60S ribosomal protein L35 (rpl35) in Xenopus tropicalis

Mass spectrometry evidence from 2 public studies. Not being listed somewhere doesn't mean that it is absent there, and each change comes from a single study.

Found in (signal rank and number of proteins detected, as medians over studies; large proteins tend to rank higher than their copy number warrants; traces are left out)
  embryo — #710 of 1900 (1 study)
  toe tip — #850 of 2300 (1 study)
  toe tip with claw — #840 of 2100 (1 study)
  back skin — #910 of 2100 (1 study)